## Protein content of laser-microdissected ileal villi from pair-fed control mice [1-367 of 3672]

Villi were cut by laser capture microdissection from frozen sections of the ileum of adult C57BL mice that had been pair-fed an isocaloric control Lieber-DeCarli liquid diet for eight weeks. Villi are lined mainly by absorptive enterocytes, with scattered goblet and other secretory cells, around a core of lamina propria. Each sample corresponds to a few thousand cells.

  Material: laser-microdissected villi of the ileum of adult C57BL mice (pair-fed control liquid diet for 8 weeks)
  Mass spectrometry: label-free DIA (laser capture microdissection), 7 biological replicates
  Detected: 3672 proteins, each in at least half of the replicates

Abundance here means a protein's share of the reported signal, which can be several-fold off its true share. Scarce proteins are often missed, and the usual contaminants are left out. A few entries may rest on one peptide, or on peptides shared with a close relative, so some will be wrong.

1. H4c1 [P62806]	100000 ppm
2. H3c1/H3c2 [P68433]	97000 ppm
3. H2ac4/H2ac6/H2ac7/… [C0HKE1]	58000 ppm
4. Krt19 [P19001]	23000 ppm
5. Krt8 [P11679]	19000 ppm
6. Atp1a1 [Q8VDN2]	15000 ppm
7. Actb/Actg1 [P60710]	13000 ppm
8. H2bc7/H2bc14/H2bc3/… [P10853]	12000 ppm
9. Slc25a5 [P51881]	11000 ppm
10. Atp1b1 [P14094]	10000 ppm
11. Anpep [P97449]	7300 ppm
12. Krt7 [Q9DCV7]	6300 ppm
13. Ubb/Ubc/Rps27a/… [P0CG49]	5400 ppm
14. Cox4i1 [P19783]	4800 ppm
15. Fabp6 [P51162]	4300 ppm
16. Lama1 [P19137]	4200 ppm
17. Tuba4a [P68368]	3800 ppm
18. Mtco2 [P00405]	3800 ppm
19. Tuba1a [P68369]	3500 ppm
20. Krt20 [Q9D312]	3500 ppm
21. Cdh17 [Q9R100]	3500 ppm
22. Atp5f1a [Q03265]	3400 ppm
23. Atp5mf [P56135]	3300 ppm
24. Apoa1 [Q00623]	3200 ppm
25. Maoa [Q64133]	2800 ppm
26. Myl6 [Q60605]	2600 ppm
27. Smarca5 [Q91ZW3]	2600 ppm
28. Myh9 [Q8VDD5]	2600 ppm
29. Anxa2 [P07356]	2500 ppm
30. Crip1 [P63254]	2500 ppm
31. Rpl18 [P35980]	2500 ppm
32. Naaladl1 [Q7M758]	2500 ppm
33. Cyc1 [Q9D0M3]	2400 ppm
34. Rpl4 [Q9D8E6]	2300 ppm
35. Enpep [P16406]	2200 ppm
36. Slc3a2 [P10852]	2200 ppm
37. Tubb5 [P99024]	2200 ppm
38. Vdac2 [Q60930]	2100 ppm
39. Me2 [Q99KE1]	2100 ppm
40. Ddost [O54734]	2100 ppm
41. Atp5me [Q06185]	2000 ppm
42. Myh14 [Q6URW6]	2000 ppm
43. Pgrmc1 [O55022]	2000 ppm
44. H1-3 [P43277]	2000 ppm
45. Rpn1 [Q91YQ5]	2000 ppm
46. Canx [P35564]	2000 ppm
47. Rab35 [Q6PHN9]	1900 ppm
48. Tpm1 [P58771]	1900 ppm
49. Eef1a1 [P10126]	1900 ppm
50. Acsl5 [Q8JZR0]	1900 ppm
51. Gna13 [P27601]	1900 ppm
52. Ckmt1 [P30275]	1900 ppm
53. Enox1 [Q8BHR2]	1800 ppm
54. Col1a1 [P11087]	1800 ppm
55. Cltc [Q68FD5]	1800 ppm
56. Atp1a4 [Q9WV27]	1800 ppm
57. Myo1a [O88329]	1800 ppm
58. Mvp [Q9EQK5]	1700 ppm
59. Hspa8 [P63017]	1700 ppm
60. Rpl27a [P14115]	1700 ppm
61. Muc13 [P19467]	1700 ppm
62. Gnai2 [P08752]	1700 ppm
63. Lgals2 [Q9CQW5]	1700 ppm
64. Cox7c [P17665]	1600 ppm
65. Rpl7 [P14148]	1600 ppm
66. Col6a2 [Q02788]	1600 ppm
67. Rab1a [P62821]	1500 ppm
68. Phb1 [P67778]	1500 ppm
69. Vil1 [Q62468]	1500 ppm
70. Col6a1 [Q04857]	1500 ppm
71. Lgals4 [Q8K419]	1500 ppm
72. Ssr1 [Q9CY50]	1500 ppm
73. Dpep1 [P31428]	1500 ppm
74. H1-4 [P43274]	1500 ppm
75. Ywhaz [P63101]	1500 ppm
76. Atp2a2 [O55143]	1500 ppm
77. Agr2 [O88312]	1400 ppm
78. Cox6c [Q9CPQ1]	1400 ppm
79. Myl12b [Q3THE2]	1400 ppm
80. Uqcrfs1 [Q9CR68]	1400 ppm
81. Ndufa13 [Q9ERS2]	1400 ppm
82. Prdx1 [P35700]	1400 ppm
83. Rpl7a [P12970]	1400 ppm
84. Atp5mg [Q9CPQ8]	1400 ppm
85. Hspa5 [P20029]	1400 ppm
86. Cldn7 [Q9Z261]	1400 ppm
87. Gdpd1 [Q9CRY7]	1300 ppm
88. Tnni3k [Q5GIG6]	1300 ppm
89. Selenos [Q9BCZ4]	1300 ppm
90. Slc25a24 [Q8BMD8]	1300 ppm
91. Tmed10 [Q9D1D4]	1300 ppm
92. Abcb1a [P21447]	1300 ppm
93. Vdac3 [Q60931]	1300 ppm
94. Macroh2a1 [Q9QZQ8]	1300 ppm
95. Lrrc59 [Q922Q8]	1300 ppm
96. Prdx4 [O08807]	1300 ppm
97. Gpa33 [Q9JKA5]	1200 ppm
98. Rpn2 [Q9DBG6]	1200 ppm
99. Hsp90b1 [P08113]	1200 ppm
100. Dad1 [P61804]	1200 ppm
101. Slc51b [Q80WK2]	1200 ppm
102. Tspan8 [Q8R3G9]	1200 ppm
103. Hsp90ab1 [P11499]	1200 ppm
104. Mep1b [Q61847]	1200 ppm
105. Tgfbi [P82198]	1200 ppm
106. Cldn3 [Q9Z0G9]	1200 ppm
107. Ranbp2 [Q9ERU9]	1200 ppm
108. Vdac1 [Q60932]	1200 ppm
109. Atp1a3 [Q6PIC6]	1200 ppm
110. Rplp2 [P99027]	1100 ppm
111. Cyb5r3 [Q9DCN2]	1100 ppm
112. Acsl6 [Q91WC3]	1100 ppm
113. Lman1 [Q9D0F3]	1100 ppm
114. Itgb1 [P09055]	1100 ppm
115. Pls1 [Q3V0K9]	1100 ppm
116. Suox [Q8R086]	1100 ppm
117. Maob [Q8BW75]	1000 ppm
118. Lmna [P48678]	1000 ppm
119. Slc6a19 [Q9D687]	1000 ppm
120. Cse1l [Q9ERK4]	1000 ppm
121. Plgrkt [Q9D3P8]	1000 ppm
122. Lamc1 [P02468]	1000 ppm
123. Uqcrh [P99028]	1000 ppm
124. Sqor [Q9R112]	1000 ppm
125. Gpd2 [Q64521]	1000 ppm
126. Anxa4 [P97429]	990 ppm
127. Gna11 [P21278]	980 ppm
128. Mtch2 [Q791V5]	980 ppm
129. Cir1 [Q9DA19]	980 ppm
130. Rps9 [Q6ZWN5]	970 ppm
131. Rac2 [Q05144]	970 ppm
132. Mtatp8 [P03930]	950 ppm
133. Tmigd1 [Q9D7L8]	950 ppm
134. Muc2 [Q80Z19]	950 ppm
135. Calm1/Calm2/Calm3 [P0DP26]	940 ppm
136. Rpl22 [P67984]	920 ppm
137. Ndufb11 [O09111]	920 ppm
138. Trap1 [Q9CQN1]	910 ppm
139. Tm9sf2 [P58021]	910 ppm
140. Actbl2 [Q8BFZ3]	900 ppm
141. Arf5 [P84084]	900 ppm
142. St3gal4 [Q91Y74]	890 ppm
143. H2-Ab1 [P14483]	870 ppm
144. Mcu [Q3UMR5]	870 ppm
145. Dsp [E9Q557]	870 ppm
146. Rpl10a [P53026]	860 ppm
147. Txn [P10639]	850 ppm
148. Rpl11 [Q9CXW4]	850 ppm
149. Phb2 [O35129]	850 ppm
150. Atp5mk [Q78IK2]	850 ppm
151. Insrr [Q9WTL4]	840 ppm
152. Immt [Q8CAQ8]	830 ppm
153. Slc34a2 [Q9DBP0]	830 ppm
154. Rps8 [P62242]	830 ppm
155. Rpl6 [P47911]	830 ppm
156. Slc25a3 [Q8VEM8]	830 ppm
157. Slc25a20 [Q9Z2Z6]	830 ppm
158. Rpl14 [Q9CR57]	830 ppm
159. Anxa6 [P14824]	830 ppm
160. B4galnt2 [Q09199]	820 ppm
161. Erlin2 [Q8BFZ9]	820 ppm
162. Plec [Q9QXS1]	810 ppm
163. Cyp3a13 [Q64464]	810 ppm
164. Tchp [Q3TVW5]	810 ppm
165. Sec61a1 [P61620]	810 ppm
166. Ncln [Q8VCM8]	810 ppm
167. Krt18 [P05784]	790 ppm
168. Ssr4 [Q62186]	780 ppm
169. Dlst [Q9D2G2]	780 ppm
170. Iqgap2 [Q3UQ44]	780 ppm
171. Col6a4 [A2AX52]	780 ppm
172. Sfxn1 [Q99JR1]	780 ppm
173. Pdia3 [P27773]	770 ppm
174. Cox7a2 [P48771]	770 ppm
175. Golm1 [Q91XA2]	750 ppm
176. Mttp [O08601]	740 ppm
177. Jup [Q02257]	740 ppm
178. Ilvbl [Q8BU33]	740 ppm
179. Hnrnpu [Q8VEK3]	740 ppm
180. Rpl27 [P61358]	740 ppm
181. Gapdh [P16858]	740 ppm
182. Slc25a4 [P48962]	730 ppm
183. Slc25a23 [Q6GQS1]	730 ppm
184. Atp5f1b [P56480]	730 ppm
185. H2-D1 [P01899]	730 ppm
186. Slc25a10 [Q9QZD8]	730 ppm
187. Nptn [P97300]	730 ppm
188. Tnc [Q80YX1]	730 ppm
189. Stt3a [P46978]	730 ppm
190. Dpp4 [P28843]	720 ppm
191. Reep6 [Q9JM62]	720 ppm
192. Letm1 [Q9Z2I0]	710 ppm
193. Atp5pd [Q9DCX2]	710 ppm
194. Hadha [Q8BMS1]	710 ppm
195. Atp5pb [Q9CQQ7]	710 ppm
196. Rps14 [P62264]	700 ppm
197. Rpl12 [P35979]	690 ppm
198. Psme3 [P61290]	690 ppm
199. Rps13 [P62301]	690 ppm
200. Aldh1b1 [Q9CZS1]	680 ppm
201. Rps3 [P62908]	680 ppm
202. Lmnb1 [P14733]	680 ppm
203. Itga6 [Q61739]	670 ppm
204. Rab11b [P46638]	670 ppm
205. Rab6a [P35279]	670 ppm
206. Lman2 [Q9DBH5]	660 ppm
207. Ndufb2 [Q9CPU2]	660 ppm
208. Tmed4 [Q8R1V4]	660 ppm
209. Ncstn [P57716]	660 ppm
210. Hba [P01942]	650 ppm
211. Lamp2 [P17047]	650 ppm
212. Aldh3a2 [P47740]	650 ppm
213. Cyp4f14 [Q9EP75]	650 ppm
214. Vim [P20152]	650 ppm
215. Rab7a [P51150]	650 ppm
216. H2-K1 [P01901]	650 ppm
217. Actn4 [P57780]	650 ppm
218. Tgm2 [P21981]	640 ppm
219. Alb [P07724]	640 ppm
220. Cdh1 [P09803]	640 ppm
221. Gnb2 [P62880]	640 ppm
222. Sacm1l [Q9EP69]	630 ppm
223. Rpl8 [P62918]	630 ppm
224. Cox5b [P19536]	630 ppm
225. Myo15a [Q9QZZ4]	630 ppm
226. Tubb4b [P68372]	630 ppm
227. Ndufb3 [Q9CQZ6]	620 ppm
228. Cyb5b [Q9CQX2]	610 ppm
229. Itgb6 [Q9Z0T9]	610 ppm
230. Acp6 [Q8BP40]	610 ppm
231. Ankrd16 [A2AS55]	610 ppm
232. Rap1a/Rap1b [P62835]	610 ppm
233. Col1a2 [Q01149]	610 ppm
234. Tapbp [Q9R233]	610 ppm
235. Slc25a11 [Q9CR62]	600 ppm
236. Rpl15 [Q9CZM2]	600 ppm
237. Rpl38 [Q9JJI8]	600 ppm
238. Mal2 [Q8BI08]	600 ppm
239. Gmds [Q8K0C9]	590 ppm
240. Cyp51a1 [Q8K0C4]	590 ppm
241. Cavin2 [Q63918]	590 ppm
242. Flnb [Q80X90]	580 ppm
243. Eef2 [P58252]	580 ppm
244. Jchain [P01592]	580 ppm
245. Por [P37040]	580 ppm
246. Bgn [P28653]	580 ppm
247. Apob [E9Q414]	570 ppm
248. Dglucy [Q8BH86]	570 ppm
249. Sec11a [Q9R0P6]	570 ppm
250. Ndufa3 [Q9CQ91]	570 ppm
251. Ctnnd1 [P30999]	560 ppm
252. Hkdc1 [Q91W97]	560 ppm
253. Gpd1l [Q3ULJ0]	560 ppm
254. Ctnna1 [P26231]	560 ppm
255. Slc27a4 [Q91VE0]	550 ppm
256. Aifm1 [Q9Z0X1]	550 ppm
257. Epcam [Q99JW5]	550 ppm
258. Tm9sf4 [Q8BH24]	550 ppm
259. Anxa13 [Q99JG3]	540 ppm
260. Mpdu1 [Q9R0Q9]	540 ppm
261. Rpl13a [P19253]	540 ppm
262. Rab5c [P35278]	540 ppm
263. Gsdmd [Q9D8T2]	540 ppm
264. H1-5 [P43276]	540 ppm
265. Acaa2 [Q8BWT1]	540 ppm
266. Dync1h1 [Q9JHU4]	540 ppm
267. Slc25a22 [Q9D6M3]	540 ppm
268. Abcb11 [Q9QY30]	530 ppm
269. Cd74 [P04441]	530 ppm
270. Cyb5a [P56395]	530 ppm
271. Crocc [Q8CJ40]	530 ppm
272. Ndufb5 [Q9CQH3]	520 ppm
273. Cndp2 [Q9D1A2]	520 ppm
274. Mtarc2 [Q922Q1]	520 ppm
275. S100a10 [P08207]	520 ppm
276. Abcd3 [P55096]	520 ppm
277. Hbb-b1 [P02088]	520 ppm
278. Rps4x [P62702]	510 ppm
279. Ezr [P26040]	510 ppm
280. Fmo5 [P97872]	510 ppm
281. Rab10 [P61027]	500 ppm
282. Actg2 [P63268]	500 ppm
283. Sec61b [Q9CQS8]	490 ppm
284. Copb1 [Q9JIF7]	490 ppm
285. Rpl13 [P47963]	490 ppm
286. Sptbn1 [Q62261]	490 ppm
287. Rps26 [P62855]	490 ppm
288. Rps11 [P62281]	490 ppm
289. Emd [O08579]	490 ppm
290. Myo7b [Q99MZ6]	490 ppm
291. Ndufc2 [Q9CQ54]	490 ppm
292. Chdh [Q8BJ64]	480 ppm
293. Pcna [P17918]	480 ppm
294. Cdhr2 [E9Q7P9]	480 ppm
295. Ugt1a7 [Q6ZQM8]	480 ppm
296. Anxa11 [P97384]	480 ppm
297. Rps19 [Q9CZX8]	480 ppm
298. Apoa4 [P06728]	480 ppm
299. Clca1 [Q9D7Z6]	470 ppm
300. Tubb3 [Q9ERD7]	470 ppm
301. M6pr [P24668]	470 ppm
302. Ddx5 [Q61656]	470 ppm
303. Gfpt1 [P47856]	470 ppm
304. Iqch [Q9D2K4]	470 ppm
305. Rtn4 [Q99P72]	470 ppm
306. Rpl23a [P62751]	470 ppm
307. Nsdhl [Q9R1J0]	470 ppm
308. Lama5 [Q61001]	460 ppm
309. Rplp0 [P14869]	460 ppm
310. Dsg2 [O55111]	460 ppm
311. H2az1/H2az2 [P0C0S6]	460 ppm
312. Uqcr10 [Q8R1I1]	460 ppm
313. Atp2b1 [G5E829]	460 ppm
314. Rps15a [P62245]	460 ppm
315. Slc5a1 [Q8C3K6]	450 ppm
316. Slc44a4 [Q91VA1]	450 ppm
317. Aldh2 [P47738]	450 ppm
318. Hnrnpa2b1 [O88569]	450 ppm
319. Rpl19 [P84099]	450 ppm
320. Ptprk [P35822]	450 ppm
321. Myo1d [Q5SYD0]	450 ppm
322. Col4a2 [P08122]	450 ppm
323. Fbn1 [Q61554]	440 ppm
324. Tufm [Q8BFR5]	440 ppm
325. Cmpk1 [Q9DBP5]	440 ppm
326. Calr [P14211]	440 ppm
327. Rps16 [P14131]	440 ppm
328. Pof1b [Q8K4L4]	440 ppm
329. Lpcat3 [Q91V01]	430 ppm
330. Atp2a3 [Q64518]	430 ppm
331. Mlec [Q6ZQI3]	430 ppm
332. Ace2 [Q8R0I0]	430 ppm
333. Cnnm4 [Q69ZF7]	430 ppm
334. Chchd3 [Q9CRB9]	430 ppm
335. Pon3 [Q62087]	430 ppm
336. Psme2 [P97372]	430 ppm
337. Gng12 [Q9DAS9]	430 ppm
338. Hnrnpab [Q99020]	420 ppm
339. Tpm3 [P21107]	420 ppm
340. Uqcrq [Q9CQ69]	420 ppm
341. H2-Aa [P14434]	420 ppm
342. H2-Eb1 [P04231]	420 ppm
343. Copa [Q8CIE6]	420 ppm
344. Spcs3 [Q6ZWQ7]	420 ppm
345. Cct7 [P80313]	420 ppm
346. Bbs9 [Q811G0]	410 ppm
347. Tpm2 [P58774]	410 ppm
348. Ckap4 [Q8BMK4]	410 ppm
349. Pdxdc1 [Q99K01]	410 ppm
350. Flna [Q8BTM8]	410 ppm
351. Hsd17b11 [Q9EQ06]	410 ppm
352. Cisd2 [Q9CQB5]	410 ppm
353. Cox6b1 [P56391]	410 ppm
354. Lbr [Q3U9G9]	410 ppm
355. Mpp1 [P70290]	410 ppm
356. Rrbp1 [Q99PL5]	410 ppm
357. Rab1b [Q9D1G1]	400 ppm
358. Slc5a4a [Q9ET37]	400 ppm
359. Abhd6 [Q8R2Y0]	400 ppm
360. Lamb1 [P02469]	400 ppm
361. Stt3b [Q3TDQ1]	400 ppm
362. Serpinb1a [Q9D154]	400 ppm
363. Adgrg7 [Q8BM96]	400 ppm
364. Vapa [Q9WV55]	400 ppm
365. Arhgap1 [Q5FWK3]	400 ppm
366. Slc25a12 [Q8BH59]	390 ppm
367. Prss2 [P07146]	390 ppm

Brush-border hydrolases such as aminopeptidase N and glutamyl aminopeptidase rank high, together with the Na+/K+-ATPase. The bile-acid binding protein gastrotropin (Fabp6) is also prominent, consistent with ileal enterocytes. Keratin 20, a marker of differentiated villus epithelium, appears among the top proteins.